## Protein composition of healthy adult human serum (rows 1–202 of 405)

Serum from healthy adult volunteers was digested with trypsin and analysed by data-independent acquisition mass spectrometry. These samples were the healthy reference for a study of serum from intensive-care patients with acute respiratory distress syndrome.

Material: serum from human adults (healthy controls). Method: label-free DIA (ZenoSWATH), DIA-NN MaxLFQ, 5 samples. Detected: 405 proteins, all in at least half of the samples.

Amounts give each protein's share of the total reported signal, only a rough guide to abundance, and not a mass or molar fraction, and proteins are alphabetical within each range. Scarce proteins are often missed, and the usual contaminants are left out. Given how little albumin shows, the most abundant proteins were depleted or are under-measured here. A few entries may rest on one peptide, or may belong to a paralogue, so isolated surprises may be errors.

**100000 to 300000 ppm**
gene_name	accession	description
ALB	P02768	Albumin

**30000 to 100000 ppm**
gene	accession	protein_name
APOA1	P02647	Apolipoprotein A-I
APOA2	P02652	Apolipoprotein A-II
IGHG1	P01857	Immunoglobulin heavy constant gamma 1
IGHG2	P01859	Immunoglobulin heavy constant gamma 2
IGKC	P01834	Immunoglobulin kappa constant
IGLC3	P0DOY3	Immunoglobulin lambda constant 3
IGLC7	A0M8Q6	Immunoglobulin lambda constant 7
TF	P02787	Serotransferrin

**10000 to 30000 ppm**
gene	accession	protein_name
A2M	P01023	Alpha-2-macroglobulin
APOC3	P02656	Apolipoprotein C-III
C3	P01024	Complement C3
HP	P00738	Haptoglobin
HPX	P02790	Hemopexin
IGHA1	P01876	Immunoglobulin heavy constant alpha 1
ORM1	P02763	Alpha-1-acid glycoprotein 1
SERPINA1	P01009	Alpha-1-antitrypsin

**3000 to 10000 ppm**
symbol	accession	protein_name
A1BG	P04217	Alpha-1B-glycoprotein
AHSG	P02765	Alpha-2-HS-glycoprotein
AMBP	P02760	Protein AMBP
APCS	P02743	Serum amyloid P-component
APOA4	P06727	Apolipoprotein A-IV
APOB	P04114	Apolipoprotein B-100
APOC1	P02654	Apolipoprotein C-I
APOC2	P02655	Apolipoprotein C-II
APOD	P05090	Apolipoprotein D
APOH	P02749	Beta-2-glycoprotein 1
C4B	P0C0L5	Complement C4-B
C4BPA	P04003	C4b-binding protein alpha chain
CFB	P00751	Complement factor B
CLU	P10909	Clusterin
CP	P00450	Ceruloplasmin
FN1	P02751	Fibronectin
GC	P02774	Vitamin D-binding protein
GSN	P06396	Gelsolin
HRG	P04196	Histidine-rich glycoprotein
IGHG3	P01860	Immunoglobulin heavy constant gamma 3
IGHG4	P01861	Immunoglobulin heavy constant gamma 4
IGHM	P01871	Immunoglobulin heavy constant mu
IGHV3-7	P01780	Immunoglobulin heavy variable 3-7
IGHV3OR16-9	A0A0B4J2B5	Immunoglobulin heavy variable 3/OR16-9 (non-functional)
IGKV2D-29	A0A075B6S2	Immunoglobulin kappa variable 2D-29
IGKV3-20	P01619	Immunoglobulin kappa variable 3-20
IGKV3-7	A0A075B6H7	Probable non-functional immunoglobulin kappa variable 3-7
ITIH1	P19827	Inter-alpha-trypsin inhibitor heavy chain H1
ITIH2	P19823	Inter-alpha-trypsin inhibitor heavy chain H2
ITIH4	Q14624	Inter-alpha-trypsin inhibitor heavy chain H4
KNG1	P01042	Kininogen-1
ORM2	P19652	Alpha-1-acid glycoprotein 2
RBP4	P02753	Retinol-binding protein 4
SAA4	P35542	Serum amyloid A-4 protein
SERPINA3	P01011	Alpha-1-antichymotrypsin
SERPIND1	P05546	Heparin cofactor 2
SERPING1	P05155	Plasma protease C1 inhibitor
TTR	P02766	Transthyretin
VTN	P04004	Vitronectin

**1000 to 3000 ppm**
symbol	protein_id	name
AFM	P43652	Afamin
AGT	P01019	Angiotensinogen
APOE	P02649	Apolipoprotein E
APOL1	O14791	Apolipoprotein L1
APOM	O95445	Apolipoprotein M
C1QA	P02745	Complement C1q subcomponent subunit A
C1QC	P02747	Complement C1q subcomponent subunit C
C1R	P00736	Complement C1r subcomponent
C1S	P09871	Complement C1s subcomponent
C2	P06681	Complement C2
C4A	P0C0L4	Complement C4-A
C5	P01031	Complement C5
C9	P02748	Complement component C9
CD5L	O43866	CD5 antigen-like
CFH	P08603	Complement factor H
F2	P00734	Prothrombin
GPLD1	P80108	Phosphatidylinositol-glycan-specific phospholipase D
HBA1	P69905	Hemoglobin subunit alpha
HPR	P00739	Haptoglobin-related protein
IGHA2	P01877	Immunoglobulin heavy constant alpha 2
IGHV1-46	P01743	Immunoglobulin heavy variable 1-46
IGHV1OR15-1	A0A075B7D0	Immunoglobulin heavy variable 1/OR15-1 (non-functional)
IGHV3-15	A0A0B4J1V0	Immunoglobulin heavy variable 3-15
IGHV3-21	A0A0B4J1V1	Immunoglobulin heavy variable 3-21
IGHV3-23	P01764	Immunoglobulin heavy variable 3-23
IGHV3-33	P01772	Immunoglobulin heavy variable 3-33
IGHV3OR16-12	A0A075B7B8	Immunoglobulin heavy variable 3/OR16-12 (non-functional)
IGHV4-28	A0A0C4DH34	Immunoglobulin heavy variable 4-28
IGHV4-34	P06331	Immunoglobulin heavy variable 4-34
IGHV6-1	A0A0B4J1U7	Immunoglobulin heavy variable 6-1
IGKV2-28/IGKV2D-28	A0A075B6P5	Immunoglobulin kappa variable 2-28
IGKV3D-11/IGKV3-11	A0A0A0MRZ8	Immunoglobulin kappa variable 3D-11
IGKV4-1	P06312	Immunoglobulin kappa variable 4-1
IGLL5	B9A064	Immunoglobulin lambda-like polypeptide 5
IGLV1-47	P01700	Immunoglobulin lambda variable 1-47
IGLV1-51	P01701	Immunoglobulin lambda variable 1-51
IGLV3-9	A0A075B6K5	Immunoglobulin lambda variable 3-9
IGLV7-46	A0A075B6I9	Immunoglobulin lambda variable 7-46
JCHAIN	P01591	Immunoglobulin J chain
LRG1	P02750	Leucine-rich alpha-2-glycoprotein
PF4	P02776	Platelet factor 4
PGLYRP2	Q96PD5	N-acetylmuramoyl-L-alanine amidase
PLG	P00747	Plasminogen
PON1	P27169	Serum paraoxonase/arylesterase 1
PON3	Q15166	Serum paraoxonase/lactonase 3
PPBP	P02775	Platelet basic protein
SERPINA4	P29622	Kallistatin
SERPINA6	P08185	Corticosteroid-binding globulin
SERPINC1	P01008	Antithrombin-III
SERPINF2	P08697	Alpha-2-antiplasmin
TGFBI	Q15582	Transforming growth factor-beta-induced protein ig-h3

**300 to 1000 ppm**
symbol	protein_id	name
A0A0G2JRQ6	A0A0G2JRQ6	Ig-like domain-containing protein
APOF	Q13790	Apolipoprotein F
ATRN	O75882	Attractin
AZGP1	P25311	Zinc-alpha-2-glycoprotein
C1QB	P02746	Complement C1q subcomponent subunit B
C4BPB	P20851	C4b-binding protein beta chain
C6	P13671	Complement component C6
C7	P10643	Complement component C7
C8A	P07357	Complement component C8 alpha chain
C8B	P07358	Complement component C8 beta chain
C8G	P07360	Complement component C8 gamma chain
CFD	P00746	Complement factor D
CFHR2	P36980	Complement factor H-related protein 2
CFHR5	Q9BXR6	Complement factor H-related protein 5
CFI	P05156	Complement factor I
CLEC3B	P05452	Tetranectin
CPN1	P15169	Carboxypeptidase N catalytic chain
CPN2	P22792	Carboxypeptidase N subunit 2
F12	P00748	Coagulation factor XII
F9	P00740	Coagulation factor IX
FBLN1	P23142	Fibulin-1
FCN3	O75636	Ficolin-3
FETUB	Q9UGM5	Fetuin-B
FGA	P02671	Fibrinogen alpha chain
GPX3	P22352	Glutathione peroxidase 3
HABP2	Q14520	Factor VII-activating protease
IGFALS	P35858	Insulin-like growth factor-binding protein complex acid labile subunit
IGHV2-5	P01817	Immunoglobulin heavy variable 2-5
IGHV2-70D	A0A0C4DH43	Immunoglobulin heavy variable 2-70D
IGHV3-35	A0A0C4DH35	Probable non-functional immunoglobulin heavy variable 3-35
IGHV3-49	A0A0A0MS15	Immunoglobulin heavy variable 3-49
IGHV3-64D	A0A0J9YX35	Immunoglobulin heavy variable 3-64D
IGHV3-9	P01782	Immunoglobulin heavy variable 3-9
IGHV4-30-2	A0A087WSY4	Immunoglobulin heavy variable 4-30-2
IGHV5-10-1	A0A0J9YXX1	Immunoglobulin heavy variable 5-10-1
IGHV5-51	A0A0C4DH38	Immunoglobulin heavy variable 5-51
IGKV1-17	P01599	Immunoglobulin kappa variable 1-17
IGKV1-27	A0A075B6S5	Immunoglobulin kappa variable 1-27
IGKV1-39/IGKV1D-39	P01597	Immunoglobulin kappa variable 1-39
IGKV1-5	P01602	Immunoglobulin kappa variable 1-5
IGKV1D-33/IGKV1-33	P01593	Immunoglobulin kappa variable 1D-33
IGKV2D-24/IGKV2-24	A0A075B6R9	Probable non-functional immunoglobulin kappa variable 2D-24
IGKV3D-20	A0A0C4DH25	Immunoglobulin kappa variable 3D-20
IGLV1-40	P01703	Immunoglobulin lambda variable 1-40
IGLV2-8	P01709	Immunoglobulin lambda variable 2-8
IGLV3-10	A0A075B6K4	Immunoglobulin lambda variable 3-10
IGLV3-19	P01714	Immunoglobulin lambda variable 3-19
IGLV3-21	P80748	Immunoglobulin lambda variable 3-21
IGLV3-25	P01717	Immunoglobulin lambda variable 3-25
IGLV8-61	A0A075B6I0	Immunoglobulin lambda variable 8-61
ITIH3	Q06033	Inter-alpha-trypsin inhibitor heavy chain H3
KLKB1	P03952	Plasma kallikrein
LUM	P51884	Lumican
NID1	P14543	Nidogen-1
PROS1	P07225	Vitamin K-dependent protein S
QSOX1	O00391	Sulfhydryl oxidase 1
SELENOP	P49908	Selenoprotein P
SERPINA7	P05543	Thyroxine-binding globulin
SERPINF1	P36955	Pigment epithelium-derived factor
THBS1	P07996	Thrombospondin-1

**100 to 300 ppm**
symbol	accession	protein
APOC4	P55056	Apolipoprotein C-IV
B2M	P61769	Beta-2-microglobulin
BCHE	P06276	Cholinesterase
BTD	P43251	Biotinidase
C1RL	Q9NZP8	Complement C1r subcomponent-like protein
CCDC13	Q8IYE1	Coiled-coil domain-containing protein 13
CFHR1	Q03591	Complement factor H-related protein 1
CNDP1	Q96KN2	Beta-Ala-His dipeptidase
CPB2	Q96IY4	Carboxypeptidase B2
CST3	P01034	Cystatin-C
ECM1	Q16610	Extracellular matrix protein 1
ERFL	A0A1W2PQ73	ETS domain-containing transcription factor ERF-like
F10	P00742	Coagulation factor X
F13B	P05160	Coagulation factor XIII B chain
F5	P12259	Coagulation factor V
HBD	P02042	Hemoglobin subunit delta
IGHD	P01880	Immunoglobulin heavy constant delta
IGHV3-72	A0A0B4J1Y9	Immunoglobulin heavy variable 3-72
IGHV3-73	A0A0B4J1V6	Immunoglobulin heavy variable 3-73
IGKV1-16	P04430	Immunoglobulin kappa variable 1-16
IGKV1-8	A0A0C4DH67	Immunoglobulin kappa variable 1-8
IGKV2-29	A2NJV5	Immunoglobulin kappa variable 2-29
IGKV3D-15	A0A087WSY6	Immunoglobulin kappa variable 3D-15
IGLL1	P15814	Immunoglobulin lambda-like polypeptide 1
IGLV10-54	A0A075B6I4	Immunoglobulin lambda variable 10-54
IGLV2-11	P01706	Immunoglobulin lambda variable 2-11
IGLV3-27	P01718	Immunoglobulin lambda variable 3-27
IGLV9-49	A0A0B4J1Y8	Immunoglobulin lambda variable 9-49
LCP1	P13796	Plastin-2
MBL2	P11226	Mannose-binding protein C
NPM2	Q86SE8	Nucleoplasmin-2
PCYOX1	Q9UHG3	Prenylcysteine oxidase 1
PROC	P04070	Vitamin K-dependent protein C
PROZ	P22891	Vitamin K-dependent protein Z
SAA1	P0DJI8	Serum amyloid A-1 protein

Albumin, apolipoprotein A-I and immunoglobulin chains lead the list, followed by transferrin, alpha-1-antitrypsin, haptoglobin and alpha-2-macroglobulin, the usual high-abundance serum proteins. Fibrinogen beta chain ranks low because fibrinogen is largely consumed into the clot when serum is prepared. Values are each protein's share of the total measured signal, not absolute concentrations.